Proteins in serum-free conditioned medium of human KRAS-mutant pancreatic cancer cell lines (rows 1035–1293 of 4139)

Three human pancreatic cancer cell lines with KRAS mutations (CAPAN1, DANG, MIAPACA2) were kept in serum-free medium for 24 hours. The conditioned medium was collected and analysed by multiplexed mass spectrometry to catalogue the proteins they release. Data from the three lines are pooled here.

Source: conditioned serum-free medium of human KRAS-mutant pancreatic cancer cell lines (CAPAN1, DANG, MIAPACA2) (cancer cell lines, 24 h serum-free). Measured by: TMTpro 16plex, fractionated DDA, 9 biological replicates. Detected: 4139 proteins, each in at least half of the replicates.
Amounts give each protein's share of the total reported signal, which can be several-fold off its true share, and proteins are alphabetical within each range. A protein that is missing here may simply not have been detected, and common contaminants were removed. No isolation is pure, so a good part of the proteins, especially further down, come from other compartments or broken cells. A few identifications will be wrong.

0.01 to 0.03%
  ACY1 Aminoacylase-1
  ADAMTS1 A disintegrin and metalloproteinase with thrombospondin motifs 1
  ADAR Double-stranded RNA-specific adenosine deaminase
  ADPRS ADP-ribosylhydrolase ARH3
  ADSL Adenylosuccinate lyase
  AFDN Afadin
  AKR1B10 Aldo-keto reductase family 1 member B10
  ALYREF THO complex subunit 4
  ANP32A Acidic leucine-rich nuclear phosphoprotein 32 family member A
  AP2A2 AP-2 complex subunit alpha-2
  AREG Amphiregulin
  ARF3 ADP-ribosylation factor 3
  ARGLU1 Arginine and glutamate-rich protein 1
  ARHGAP1 Rho GTPase-activating protein 1
  ARPC5L Actin-related protein 2/3 complex subunit 5-like protein
  ATP6AP1 V-type proton ATPase subunit S1
  AZGP1 Zinc-alpha-2-glycoprotein
  BAG6 Large proline-rich protein BAG6
  BASP1 Brain acid soluble protein 1
  BCAP31 B-cell receptor-associated protein 31
  BCAT1 Branched-chain-amino-acid aminotransferase, cytosolic
  BROX BRO1 domain-containing protein BROX
  BSG Basigin
  BTD Biotinidase
  BTF3 Transcription factor BTF3
  C21orf33 Glutamine amidotransferase-like class 1 domain-containing protein 3B, mitochondrial
  CAPNS1 Calpain small subunit 1
  CAPZA2 F-actin-capping protein subunit alpha-2
  CBS Cystathionine beta-synthase-like protein
  CCN2 CCN family member 2
  CD9 CD9 antigen
  CDH3 Cadherin-3
  CDK1 Cyclin-dependent kinase 1
  CEMIP Cell migration-inducing and hyaluronan-binding protein
  CFB Complement factor B
  CFDP1 Craniofacial development protein 1
  CFL2 Cofilin-2
  CGN Cingulin
  CHD4 Chromodomain-helicase-DNA-binding protein 4
  CHMP1A Charged multivesicular body protein 1a
  CIAPIN1 Anamorsin
  CIRBP Cold-inducible RNA-binding protein
  CLIC4 Chloride intracellular channel protein 4
  CLINT1 Clathrin interactor 1
  COLGALT1 Procollagen galactosyltransferase 1
  COPS5 COP9 signalosome complex subunit 5
  CRABP2 Cellular retinoic acid-binding protein 2
  CSNK2A1 Casein kinase II subunit alpha
  CSTF3 Cleavage stimulation factor subunit 3
  CTPS1 CTP synthase 1
  CUL2 Cullin-2
  CUL3 Cullin-3
  CWC15 Spliceosome-associated protein CWC15 homolog
  CXCL5 C-X-C motif chemokine 5
  DCPS m7GpppX diphosphatase
  DCTPP1 dCTP pyrophosphatase 1
  DDAH2 Putative hydrolase DDAH2
  DDX27 Probable ATP-dependent RNA helicase DDX27
  DFFA DNA fragmentation factor subunit alpha
  DKK3 Dickkopf-related protein 3
  DLST Dihydrolipoyllysine-residue succinyltransferase component of 2-oxoglutarate dehydrogenase complex, mitochondrial
  DNAJA2 DnaJ homolog subfamily A member 2
  DNAJB11 DnaJ homolog subfamily B member 11
  DNM2 Dynamin-2
  DPP7 Dipeptidyl peptidase 2
  EBNA1BP2 Probable rRNA-processing protein EBP2
  ECHS1 Enoyl-CoA hydratase, mitochondrial
  EDIL3 EGF-like repeat and discoidin I-like domain-containing protein 3
  EIF1 Eukaryotic translation initiation factor 1
  EIF3K Eukaryotic translation initiation factor 3 subunit K
  EIF3M Eukaryotic translation initiation factor 3 subunit M
  EIF4G2 Eukaryotic translation initiation factor 4 gamma 2
  ELOB Elongin-B
  ENAH Protein enabled homolog
  ENO2 Gamma-enolase
  ENO3 Beta-enolase
  ENSEMBL:ENSBTAP00000032840 (Bos taurus) similar to apolipoprotein B, partial
  EPS15 Epidermal growth factor receptor substrate 15
  EPS15L1 Epidermal growth factor receptor substrate 15-like 1
  ERC1 ELKS/Rab6-interacting/CAST family member 1
  ERH Enhancer of rudimentary homolog
  ERP44 Endoplasmic reticulum resident protein 44
  EXT1 Exostosin-1
  FAF1 FAS-associated factor 1
  FAH Fumarylacetoacetase
  FAM120A Constitutive coactivator of PPAR-gamma-like protein 1
  FBL rRNA 2'-O-methyltransferase fibrillarin
  FERMT3 Fermitin family homolog 3
  FHL2 Four and a half LIM domains protein 2
  FKBP9 Peptidyl-prolyl cis-trans isomerase FKBP9
  FST Follistatin
  G3BP2 Ras GTPase-activating protein-binding protein 2
  GAA Lysosomal alpha-glucosidase
  GBE1 1,4-alpha-glucan-branching enzyme
  GMPR2 GMP reductase 2
  GOLGA3 Golgin subfamily A member 3
  GPS1 COP9 signalosome complex subunit 1
  GRPEL1 GrpE protein homolog 1, mitochondrial
  GRWD1 Glutamate-rich WD repeat-containing protein 1
  GSTM3 Glutathione S-transferase Mu 3
  HADH Hydroxyacyl-coenzyme A dehydrogenase, mitochondrial
  HAT1 Histone acetyltransferase type B catalytic subunit
  HDAC1 Histone deacetylase 1
  HMBS Porphobilinogen deaminase
  HMGB3 High mobility group protein B3
  HMGCS1 Hydroxymethylglutaryl-CoA synthase, cytoplasmic
  HNRNPH1 Heterogeneous nuclear ribonucleoprotein H
  IARS2 Isoleucine--tRNA ligase, mitochondrial
  ICAM2 Intercellular adhesion molecule 2
  IGFBP2 Insulin-like growth factor-binding protein 2
  INHBA Inhibin beta A chain
  ISOC1 Isochorismatase domain-containing protein 1
  IST1 IST1 homolog
  ITM2B Integral membrane protein 2B
  KLK10 Kallikrein-10
  KYAT3 Kynurenine--oxoglutarate transaminase 3
  LAMB2 Laminin subunit beta-2
  LMAN2 Vesicular integral-membrane protein VIP36
  LRP1 Prolow-density lipoprotein receptor-related protein 1
  LRRC47 Leucine-rich repeat-containing protein 47
  LUC7L3 Luc7-like protein 3
  MANBA Beta-mannosidase
  MANF Mesencephalic astrocyte-derived neurotrophic factor
  MAPK1 Mitogen-activated protein kinase 1
  MARCKS Myristoylated alanine-rich C-kinase substrate
  MARCKSL1 MARCKS-related protein
  MATN2 Matrilin-2
  MBTPS1 Membrane-bound transcription factor site-1 protease
  MCMBP Mini-chromosome maintenance complex-binding protein
  MCTS1 Malignant T-cell-amplified sequence 1
  MELTF Melanotransferrin
  MGAT1 Alpha-1,3-mannosyl-glycoprotein 2-beta-N-acetylglucosaminyltransferase
  MIF Macrophage migration inhibitory factor
  MIX23 Protein MIX23
  MPHOSPH10 U3 small nucleolar ribonucleoprotein protein MPP10
  MRE11 Double-strand break repair protein MRE11
  MRTO4 mRNA turnover protein 4 homolog
  MSH2 DNA mismatch repair protein Msh2
  MSH6 DNA mismatch repair protein Msh6
  MTA2 Metastasis-associated protein MTA2
  MYBBP1A Myb-binding protein 1A
  MYDGF Myeloid-derived growth factor
  MYO18A Unconventional myosin-XVIIIa
  NAA50 N-alpha-acetyltransferase 50
  NAE1 NEDD8-activating enzyme E1 regulatory subunit
  NAT10 RNA cytidine acetyltransferase
  NCAPD2 Condensin complex subunit 1
  NHERF1 Na(+)/H(+) exchange regulatory cofactor NHE-RF1
  NMT1 Glycylpeptide N-tetradecanoyltransferase 1
  NOP56 Nucleolar protein 56
  NRP2 Neuropilin-2
  NT5DC1 5'-nucleotidase domain-containing protein 1
  NUDCD1 NudC domain-containing protein 1
  NUP153 Nuclear pore complex protein Nup153
  NUTF2 Nuclear transport factor 2
  OPA1 Dynamin-like GTPase OPA1, mitochondrial
  OSBP Oxysterol-binding protein 1
  P3H1 Prolyl 3-hydroxylase 1
  PAFAH1B3 Platelet-activating factor acetylhydrolase IB subunit alpha1
  PALM2AKAP2 PALM2-AKAP2 fusion protein
  PCOLCE2 Procollagen C-endopeptidase enhancer 2
  PDLIM7 PDZ and LIM domain protein 7
  PDXK Pyridoxal kinase
  PFDN1 Prefoldin subunit 1
  PFDN4 Prefoldin subunit 4
  PFN2 Profilin-2
  PGM3 Phosphoacetylglucosamine mutase
  PGP Glycerol-3-phosphate phosphatase
  PITRM1 Presequence protease, mitochondrial
  PLPBP Pyridoxal phosphate homeostasis protein
  PLXNA1 Plexin-A1
  PPAT Amidophosphoribosyltransferase
  PPIL1 Peptidyl-prolyl cis-trans isomerase-like 1
  PPIL3 Peptidyl-prolyl cis-trans isomerase-like 3
  PPP2R5D Serine/threonine-protein phosphatase 2A 56 kDa regulatory subunit delta isoform
  PRCP Lysosomal Pro-X carboxypeptidase
  PRPF4 U4/U6 small nuclear ribonucleoprotein Prp4
  PRRC2A Protein PRRC2A
  PSMD10 26S proteasome non-ATPase regulatory subunit 10
  PSMD7 26S proteasome non-ATPase regulatory subunit 7
  PTGES3 Prostaglandin E synthase 3
  PTK7 Inactive tyrosine-protein kinase 7
  PURB Transcriptional regulator protein Pur-beta
  PVR Poliovirus receptor
  QSOX2 Sulfhydryl oxidase 2
  RAB1A Ras-related protein Rab-1A
  RAD50 DNA repair protein RAD50
  RBM17 Splicing factor 45
  RBM8A RNA-binding protein 8A
  RCN2 Reticulocalbin-2
  REFSEQ:XP_001252647 (Bos taurus) similar to endopin 2B
  RNMT mRNA cap guanine-N(7) methyltransferase
  ROCK2 Rho-associated protein kinase 2
  RPL11 Large ribosomal subunit protein uL5
  RPL15 Large ribosomal subunit protein eL15
  RPL27A Large ribosomal subunit protein uL15
  RPL31 Large ribosomal subunit protein eL31
  RPL9 Large ribosomal subunit protein uL6
  RPRD1B Regulation of nuclear pre-mRNA domain-containing protein 1B
  RPS15 Small ribosomal subunit protein uS19
  RPS28 Small ribosomal subunit protein eS28
  RSU1 Ras suppressor protein 1
  SAFB2 Scaffold attachment factor B2
  SCFD1 Sec1 family domain-containing protein 1
  SEPTIN10 Septin-10
  SH3GL1 Endophilin-A2
  SH3KBP1 SH3 domain-containing kinase-binding protein 1
  SHMT1 Serine hydroxymethyltransferase, cytosolic
  SLC38A10 Solute carrier family 38 member 10
  SMARCA5 SWI/SNF-related matrix-associated actin-dependent regulator of chromatin subfamily A member 5
  SMARCC2 SWI/SNF complex subunit SMARCC2
  SMOC1 SPARC-related modular calcium-binding protein 1
  SMU1 WD40 repeat-containing protein SMU1
  SPOCK1 Testican-1
  SRP14 Signal recognition particle 14 kDa protein
  SRP9 Signal recognition particle 9 kDa protein
  SRSF6 Serine/arginine-rich splicing factor 6
  SUGT1 Protein SGT1 homolog
  TAF15 TATA-binding protein-associated factor 2N
  TAGLN Transgelin
  TCEA1 Transcription elongation factor A protein 1
  TCN1 Transcobalamin-1
  TGFB1 Transforming growth factor beta-1 proprotein
  THBS2 Thrombospondin-2
  THUMPD1 THUMP domain-containing protein 1
  TMSB10 Thymosin beta-10
  TNFRSF21 Tumor necrosis factor receptor superfamily member 21
  TNFRSF6B Tumor necrosis factor receptor superfamily member 6B
  TP53I3 Quinone oxidoreductase PIG3
  TPD52 Tumor protein D52
  TPM1 Tropomyosin alpha-1 chain
  TRIM25 E3 ubiquitin/ISG15 ligase TRIM25
  TSNAX Translin-associated protein X
  TUBA1C Tubulin alpha-1C chain
  TUBA4A Tubulin alpha-4A chain
  TWF2 Twinfilin-2
  TXNDC12 Thioredoxin domain-containing protein 12
  TXNDC17 Thioredoxin domain-containing protein 17
  UBA3 NEDD8-activating enzyme E1 catalytic subunit
  UBA6 Ubiquitin-like modifier-activating enzyme 6
  UBE2I SUMO-conjugating enzyme UBC9
  UBE2M NEDD8-conjugating enzyme Ubc12
  UBTF Nucleolar transcription factor 1
  UCHL1 Ubiquitin carboxyl-terminal hydrolase isozyme L1
  UFD1 Ubiquitin recognition factor in ER-associated degradation protein 1
  ULBP2 UL16-binding protein 2
  USP10 Ubiquitin carboxyl-terminal hydrolase 10
  USP39 Ubiquitin carboxyl-terminal hydrolase 39
  UTP14A U3 small nucleolar RNA-associated protein 14 homolog A
  VAPA Vesicle-associated membrane protein-associated protein A
  VEGFC Vascular endothelial growth factor C
  VPS29 Vacuolar protein sorting-associated protein 29
  WDR12 Ribosome biogenesis protein WDR12
  WDR5 WD repeat-containing protein 5
  XPO7 Exportin-7
  XRN2 5'-3' exoribonuclease 2
  YBX1 Y-box-binding protein 1
  YLPM1 YLP motif-containing protein 1
  ZFR Zinc finger RNA-binding protein